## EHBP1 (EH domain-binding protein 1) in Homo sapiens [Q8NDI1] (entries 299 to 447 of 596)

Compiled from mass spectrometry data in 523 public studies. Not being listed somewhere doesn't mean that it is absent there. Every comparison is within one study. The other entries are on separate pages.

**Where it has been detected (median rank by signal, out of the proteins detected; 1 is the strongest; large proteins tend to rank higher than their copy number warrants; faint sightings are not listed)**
  DAOY cells: rank 4400 of 7000 (1 study)
  BT-474 cells: rank 4600 of 7700 (2 studies, 3500 to 5800)
  telencephalic organoids: rank 4100 of 5900 (1 study)
  SEM cells: rank 4800 of 8100 (1 study)
  colon organoids: rank 4600 of 7500 (1 study)
  trophectoderm-like cells: rank 5000 of 8600 (1 study)
  SK-MEL-2 cells: rank 4400 of 6600 (1 study)
  pericytes: rank 4400 of 6500 (1 study)
  HUVEC: rank 5000 of 8500 (3 studies, 4300 to 5700)
  colon goblet cells: rank 4500 of 6800 (1 study)
  liver sinusoidal endothelial cells: rank 4500 of 6800 (1 study)
  ovarian tumor: rank 4400 of 6400 (1 study)
  MFM223 and MDA-MB-231 cells: rank 4600 of 6900 (1 study)
  thoracic aorta: rank 4600 of 6800 (1 study)
  TEX cells: rank 4600 of 6800 (1 study)
  lung: rank 5600 of 9800 (2 studies, 5000 to 6100)
  lentoid bodies: rank 5300 of 8700 (1 study)
  QBI-293 cells: rank 4700 of 7000 (1 study)
  articular chondrocytes: rank 4900 of 7200 (1 study)
  OV81.2 cells: rank 4900 of 7200 (1 study)
  colorectal tumor: rank 5800 of 10000 (1 study)
  Flp-In T-REx 293 cells: rank 5300 of 8300 (1 study)
  LP-1 cells: rank 5300 of 8100 (1 study)
  brain endothelial cells: rank 5700 of 8500 (1 study)
  mammary xenograft tumor (Homo sapiens with Mus musculus): rank 5700 of 8300 (1 study)
  aortic endothelial cells: rank 5800 of 8600 (1 study)
  iPSC-derived cardiomyocytes: rank 6600 of 11000 (1 study)
  kidney endothelial cells: rank 5800 of 8500 (1 study)
  liver endothelial cells: rank 5800 of 8400 (1 study)
  lung endothelial cells: rank 5900 of 8500 (1 study)
  T-REx-293 cells: rank 6200 of 8900 (1 study)

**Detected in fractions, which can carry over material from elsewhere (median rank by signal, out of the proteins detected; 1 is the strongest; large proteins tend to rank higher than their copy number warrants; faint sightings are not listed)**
  adipocytes, mitochondria: rank 310 of 2000 (1 study)
  fibroblasts, cytosol: rank 850 of 6100 (1 study)
  fibroblasts, cytosol (Homo sapiens with Murine respirovirus): rank 910 of 5900 (1 study)
  Man-13 embryonic stem cells, culture medium: rank 690 of 2300 (1 study)
  A549 cells, early endosomes (Homo sapiens with Influenza A virus): rank 1300 of 7400 (1 study)
  Huh7 cells, cytoplasm: rank 1300 of 5700 (1 study)
  fibroblasts, organelles (Homo sapiens with Murine respirovirus): rank 1400 of 6700 (1 study)
  fibroblasts, organelles: rank 1500 of 6700 (1 study)
  A549 cells, late endosomes (Homo sapiens with Influenza A virus): rank 2200 of 7200 (1 study)

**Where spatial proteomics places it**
  cytosol: HEK293 cells, SGBS adipocytes, SGBS preadipocytes, A549 cells

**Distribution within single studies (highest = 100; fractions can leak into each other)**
  MDA-MB-157 cells 100, HCC1143 cells 99, BT-20 cells 91, SUM149PT cells 81, down to T47D cells 47
  MDA-MB-231 cells 100, BT-549 cells 70, HCC1599 cells 70, MDA-MB-468 cells 70, down to SUM185PE cells 47
  foreskin fibroblasts 100, induced pluripotent stem cells 39, embryoid bodies 24
  induced pluripotent stem cells 100, HT-29 cells 90, RKO cells 46
  A375 cells 100, SH-4 cells 73, RPMI-7951 cells 63, SK-MEL-1 cells 52, down to SK-MEL-3 cells 25
  COR-L24 cells 100, TT cells 74, SU.86.86 cells 36, KYSE-270 cells 15
  adipocytes 100, white adipose tissue 94, stromal vascular fraction 46
  HepG2 cells 100, HuH-6 cells 95, PLC/PRF/5 cells 85, SNU-182 cells 40, down to HuH-1 cells 16
  SK-MEL-147 cells 100, LPS141 cells 82, SK-MEL-2 cells 77, NCI-H2030 cells 72, down to MCF7 cells 34
  AsPC-1 cells 100, MIA PaCa-2 cells 65, SW1990 cells 45, PANC-1 cells 39, down to HPAC cells 8
  A549 cells 100, HepG2 cells 81, HEK293 cells 36, U2OS cells 30, down to LNCaP cells 5
  HepG2 cells 100, Huh-6 cells 95, PLC/PRF/5 cells 85, SNU-182 cells 40, down to PH5CM-LTb1 cells 10
  fractions of HEK293T cells: SEC61b-positive ER membrane vesicles 100, whole 57, microsomes 54
  fractions of MDA-MB-231 cells: small extracellular vesicles 100, large extracellular vesicles 86, motile vesicles 45, blebbisomes 42

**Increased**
  EBV infection (2 days) vs uninfected — primary B cells isolated from human peripheral blood and cultured — 1.5-fold (n=3)
  EBV infection (4 days) vs uninfected — primary B cells isolated from human peripheral blood and cultured — 2-fold (n=3)
  EBV infection (7 days) vs uninfected — primary B cells isolated from human peripheral blood and cultured — 2-fold (n=3)
  EBV infection (14 days) vs uninfected — primary B cells isolated from human peripheral blood and cultured — 2.1-fold (n=3)
  EBV infection (28 days) vs uninfected — primary B cells isolated from human peripheral blood and cultured — 2.2-fold (n=3)
  BT-549 triple-negative breast cancer cells vs non-tumorigenic MCF-10A cells — human BT-549 breast cancer cells vs human MCF-10A breast epithelial cells — 1.7-fold (n=9)
  cortical organoids (IDMA medium) vs undifferentiated iPSCs — 10-week cortical organoids differentiated from human induced pluripotent stem cells vs human induced pluripotent stem cells (UCLiOO017-A-1 line) — 1.7-fold (n=3)
  14 days of differentiation (PBS) vs undifferentiated — human neural stem cells differentiated in culture for 14 days vs human neural stem cells in culture — 2.5-fold (n=3)
  rosiglitazone vs solvent control — adipocytes differentiated in culture from stromal vascular fraction cells of human subcutaneous adipose tissue — 2.9-fold (n=7)
  neoplastic parenchyma vs histologically healthy acinar parenchyma — microdissected parenchymal regions of pancreas from pancreatic ductal adenocarcinoma patients — 2.5-fold (n=9)
  gefitinib-resistant HCC827/GR vs parental HCC827 — human HCC827 lung adenocarcinoma cells — 1.9-fold (n=3)
  TSPAN2 overexpression vs CD63 overexpression — extracellular vesicles from human HEK-293T cells — 1.5-fold (n=3)
  miR-940 overexpression vs control pre-miR transfection — human HT-1080 fibrosarcoma cells — 1.9-fold (n=4)
  serum starvation (0.01% FBS, 1 day) vs complete medium — proliferative early-passage human IMR90 lung fibroblasts — 1.6-fold (n=3)
  induced hepatocytes vs iPSCs, both control — induced hepatocytes differentiated from human iPSCs in culture vs human induced pluripotent stem cells — 3.1-fold (n=5)
  Ngn2-induced neurons (18 days) vs hiPSCs — human hiPSC-derived Ngn2-induced neurons vs human hiPSCs — 1.9-fold (n=2)
  day 40 neurons vs undifferentiated iPSCs — human iPSC-derived NGN2-induced glial-free excitatory neurons (igNeurons) differentiated from iPSCs — 1.9-fold (n=3)
  day 7 of neuronal induction vs undifferentiated iPSCs — human iPSC-derived cells carrying doxycycline-inducible NGN2, cultured feeder-free — 2.2-fold (n=3)
  day 14 of neuronal induction vs undifferentiated iPSCs — human iPSC-derived cells carrying doxycycline-inducible NGN2, cultured feeder-free — 2.3-fold (n=3)
  day 5 vs day 3 of doxycycline-induced NGN3 differentiation — human NGN3-inducible iPSC-derived neurons (NGN3m line) differentiated in culture — 1.7-fold (n=3)
  MDA-MB-231 triple-negative breast cancer cells vs non-tumorigenic MCF-10A cells — human MDA-MB-231 breast cancer cells vs human MCF-10A breast epithelial cells — 2.2-fold (n=9)
  day 8 vs day 0 of neuronal induction, 2D culture — human ReNcell neural stem cells differentiated into neurons — 1.5-fold (n=2)
  day 18 vs day 0 of neuronal induction, 2D culture — human ReNcell neural stem cells differentiated into neurons — 1.6-fold (n=2)
  rosiglitazone vs DMSO (8 days) — in vitro differentiated human SGBS adipocytes — 1.5-fold (n=3)

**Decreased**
  adrenocortical tumour vs normal adrenal tissue — adrenal gland tissue from children — 1.6-fold (n=32)
  adipogenic differentiation (14 days) vs undifferentiated — human bone marrow-derived mesenchymal stromal cells expanded in culture — 4.1-fold (n=5)
  triple-negative breast tumor vs matched adjacent non-tumor tissue — surgically resected breast tissue from patients with triple-negative breast cancer — 1.9-fold (n=9)
  covalent PIN1 inhibitor CL41 vs DMSO — cultured human cells — 1.6-fold (n=2)
  covalent PIN1 inhibitor CL71 vs DMSO — cultured human cells — 1.3-fold (n=2)
  conversion into adipocyte-like cells vs non-converted fibroblasts — normal human dermal fibroblasts cultured in vitro — 1.7-fold (n=6)
  embryoid bodies vs iPSCs — embryoid bodies differentiated from human hi12 iPSCs vs human hi12 induced pluripotent stem cells — 1.7-fold (n=3)
  BRG1 knockout after 8 months vs early time point — human HCT116 colorectal cancer cells — 1.4-fold (n=2)
  cysteine-free medium vs complete medium (24 h) — human HEK293T cells — 1.6-fold (n=4)
  MG132 vs DMSO in cysteine-free medium — human HEK293T cells — 1.5-fold (n=4)
  HNF4A DNA-binding domain deletion vs wild type, at day 16 — immature hepatocytes (day 16 of differentiation) derived from human embryonic stem cells — 1.5-fold (n=4)
  HCMV infection (72 h) vs mock, in wild-type cells — human HFF-1 foreskin fibroblasts — 2.2-fold (n=4)
  HCMV infection (48 h) vs mock, in ZAP knockout cells — human HFF-1 foreskin fibroblasts — 1.6-fold (n=4)
  HCMV infection (72 h) vs mock, in ZAP knockout cells — human HFF-1 foreskin fibroblasts — 2.2-fold (n=4)
  day 1 vs day 0 of neuronal differentiation — H9 human embryonic stem cells differentiating into induced neurons by NGN2 induction — 1.5-fold (n=2)
  day 2 vs day 0 of neuronal differentiation — H9 human embryonic stem cells differentiating into induced neurons by NGN2 induction — 1.5-fold (n=2)
  day 4 vs day 0 of neuronal differentiation — H9 human embryonic stem cells differentiating into induced neurons by NGN2 induction — 1.7-fold (n=2)
  day 6 vs day 0 of neuronal differentiation — H9 human embryonic stem cells differentiating into induced neurons by NGN2 induction — 1.6-fold (n=2)
  iPSC 201B7 vs parental dermal fibroblasts — human induced pluripotent stem cells 201B7 vs human dermal fibroblasts HDF1388 in culture — 4.5-fold (n=3)
  JC polyomavirus infection (day 21) vs mock infection — small extracellular vesicles from the supernatant of human iPSC-derived astrocytes — 1.9-fold (n=4)
  JC polyomavirus infection (day 28) vs mock infection — small extracellular vesicles from the supernatant of human iPSC-derived astrocytes — 2-fold (n=4)
  day 1 vs day 0 of doxycycline-induced NGN3 differentiation — human NGN3-inducible iPSC-derived neurons (NGN3m line) differentiated in culture — 1.5-fold (n=3)
  day 3 vs day 0 of doxycycline-induced NGN3 differentiation — human NGN3-inducible iPSC-derived neurons (NGN3m line) differentiated in culture — 1.9-fold (n=3)
  day 4 of differentiation vs day 0 iPSCs — human Ff-I01 iPSCs differentiated into hepatocyte-like cells in 2D culture — 2-fold (n=2)
  day 7 of differentiation vs day 0 iPSCs — human Ff-I01 iPSCs differentiated into hepatocyte-like cells in 2D culture — 2.8-fold (n=3)
  day 9 of differentiation vs day 0 iPSCs — human Ff-I01 iPSCs differentiated into hepatocyte-like cells in 2D culture — 2.2-fold (n=3)
  day 11 of differentiation vs day 0 iPSCs — human Ff-I01 iPSCs differentiated into hepatocyte-like cells in 2D culture — 1.3-fold (n=3)
  basal-out suspension culture vs Matrigel culture, both in differentiation medium for 6 days — human jejunal enteroids derived from adult stem cells — 5.3-fold (n=4)
  apical-out suspension culture vs Matrigel culture, both in differentiation medium for 6 days — human jejunal enteroids derived from adult stem cells — 8-fold (n=4)
  chronic BRAF-inhibitor resistant vs parental, both DMSO-treated — human K029A melanoma cells — 1.7-fold (n=3)
  imatinib-resistant ImR vs parental K562, both drug-free — human K562 chronic myeloid leukemia cells and their imatinib-resistant derivative ImR — 1.3-fold (n=4)
  hepatocellular carcinoma tumor vs adjacent non-tumor tissue — liver tissue from patients with hepatocellular carcinoma — 2.2-fold (n=124)
  MALAT1 knockdown vs negative control — human LM3 hepatocellular carcinoma cells — 1.7-fold (n=3)
  LNCaP prostate cancer cells vs benign RWPE-1 cells, both in MEM — human LNCaP prostate cancer cells vs human RWPE-1 benign prostate epithelial cells — 2-fold (n=3)
  palbociclib (7 days) vs DMSO — serum-free culture medium of human MDA-MB-231 breast cancer cells — 1.4-fold (n=3)
  formalin-fixed paraffin-embedded vs fresh frozen preservation — WHO grade I meningioma tumour tissue from patients — 1.6-fold (n=8)
  5 uM brequinar (24 h) vs DMSO — human PaTu-8902 pancreatic cancer cells — 1.4-fold (n=3)
  500 nM brequinar (7 days) vs DMSO — human PaTu-8902 pancreatic cancer cells — 1.5-fold (n=3)
  5 uM brequinar (24 h) vs DMSO — human PaTu-8988T pancreatic cancer cells — 1.6-fold (n=3)
  CTCF degradation by IAA (24 h) vs untreated — human SEM B-cell acute lymphoblastic leukemia cells carrying an auxin-inducible degron on CTCF — 1.4-fold (n=3)
  CTCF degradation by IAA (48 h) vs untreated — human SEM B-cell acute lymphoblastic leukemia cells carrying an auxin-inducible degron on CTCF — 1.6-fold (n=3)
  10 µM TBBPA vs DMSO (8 days) — in vitro differentiated human SGBS adipocytes — 2.9-fold (n=4)
  10 µM TCBPA vs DMSO (8 days) — in vitro differentiated human SGBS adipocytes — 1.8-fold (n=4)
  differentiated vs undifferentiated, wild type — human SH-SY5Y neuroblastoma cells — 1.8-fold (n=3)

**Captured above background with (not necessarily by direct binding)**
  CAR-BirA BioID vs control construct — streptavidin pull-downs from human 16HBE bronchial epithelial cells — quantified only in CAR-BirA (n=4)
  wild-type KRAS PhastID pull-down vs no-bait control — PhastID proximity-labeling streptavidin pull-downs from human A549 cells — 11-fold (n=3)
  KRAS G12C PhastID pull-down vs no-bait control — PhastID proximity-labeling streptavidin pull-downs from human A549 cells — 9.6-fold (n=3)
  KRAS G12D PhastID pull-down vs no-bait control — PhastID proximity-labeling streptavidin pull-downs from human A549 cells — 6.7-fold (n=3)
  KRAS G12V PhastID pull-down vs no-bait control — PhastID proximity-labeling streptavidin pull-downs from human A549 cells — 6.6-fold (n=3)
  CD9-TurboID vs cytosolic TurboID, 60 min biotin — streptavidin pull-downs of biotinylated proteins from CD9-knockout human A549 lung epithelial cells — 2.5-fold (n=3)
  CD9-TurboID vs cytosolic TurboID, 240 min biotin — streptavidin pull-downs of biotinylated proteins from CD9-knockout human A549 lung epithelial cells — 3.2-fold (n=3)
  nsp1-BioID2 pull-down vs BioID2-HA control pull-down — streptavidin pull-downs of biotinylated proteins from human HEK293 cells expressing BioID2 fusions — quantified only in nsp1-BioID2 (n=2)
  EPHB6-BirA*-FLAG pull-down vs YFP-BirA*-FLAG control — streptavidin pull-downs from human Flp-In T-REx HEK293 cells expressing BirA* fusion proteins, treated with tetracycline and biotin — 6.9-fold (n=3)
  TurboID-CFTR WT pull-down vs non-transfected cells — streptavidin pull-downs of biotinylated proteins from human HEK293 cells — quantified only in TurboID-CFTR WT (n=4)
  TurboID-SCAPER pull-down vs untagged cells, both with combretastatin A4 — streptavidin pull-downs of biotinylated proteins from human Flp-In T-REx HEK293 cells — 6.2-fold (n=2)
  HA-miniTurboID-DPP9 S730A pull-down vs cells without bait, both with thapsigargin — streptavidin pull-downs of biotinylated proteins from human HEK293 DPP9 knockout Flp-In T-REx cells — 6.3-fold (n=2)
  TurboID-TMEM192 vs cytosolic TurboID-NES, both after starvation and replenishment — streptavidin pull-downs of biotinylated proteins from human Flp-In T-REx 293 cells expressing TurboID fusions — 4.2-fold (n=3)
  HDAC1-BirA* pull-down vs BirA*-NLS — streptavidin pull-downs from human HEK293T cells transiently expressing BirA* fusion proteins — 3.2-fold (n=3)
  miniTurbo-CSNK1G1 (30 min biotin) vs miniTurbo-V5 alone (60 min biotin) — streptavidin pull-downs from human HEK293T cells — quantified only in CK1γ1 bait (n=3)
  miniTurbo-CSNK1G3 (30 min biotin) vs miniTurbo-V5 alone (60 min biotin) — streptavidin pull-downs from human HEK293T cells — quantified only in CK1γ3 bait (n=3)
  TRMT112-BirA* pull-down vs BirA* alone — BioID streptavidin pull-downs from human HEK293T cells — 2.4-fold (n=5)
  BioID1-LRRK2 pull-down vs BioID1 tag alone — BioID1 streptavidin pull-downs from human HEK293T cells — 5.9-fold (n=8)
  EPHA2-BirA*-FLAG BioID vs YFP-BirA*-FLAG control — streptavidin pull-downs from human HEK293 T-REx cells expressing BirA*-FLAG fusions, induced with tetracycline and treated with biotin — 7.5-fold (n=3)
  p53 pull-down vs IgG control, in starvation medium — anti-p53 (DO1) RIME pull-downs from nuclei of human HepG2 cells — quantified only in p53 starvation (n=3)
  IRE1α-TurboID vs V5-TurboID control, both with DMSO — streptavidin pull-downs of biotinylated proteins from human HMC-1.2 mast cell leukemia cells expressing IRE1α-TurboID vs streptavidin pull-downs of biotinylated proteins from human HMC-1.2 mast cell leukemia cells expressing V5-TurboID — quantified only in IRE1a DMSO (n=3)
  Kv1.3-TurboID fusion pull-down vs non-TurboID control pull-down — streptavidin pull-downs of biotinylated proteins from human Jurkat T cells — quantified only in Kv1.3-TurboID (n=3)
  AXL-BirA-HA pull-down vs BirA-HA alone, both not stimulated — BioID streptavidin pull-downs from human LN229 glioblastoma cells — quantified only in AXL bait (n=3)
  AXL-BirA-HA pull-down vs BirA-HA alone, both stimulated with GAS6 — BioID streptavidin pull-downs from human LN229 glioblastoma cells — 14-fold (n=3)
  BirA*-KRasG12V pull-down vs BirA* alone, cells on plastic dishes — streptavidin pull-downs from a human pancreatic cell line (KP4, Suit-2 or h6c7) expressing BirA* constructs — 12-fold (n=3)

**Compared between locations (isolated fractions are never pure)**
  late vs early endosomes, infected without amphotericin B — Homo sapiens A549 cells — 2-fold lower (n=3)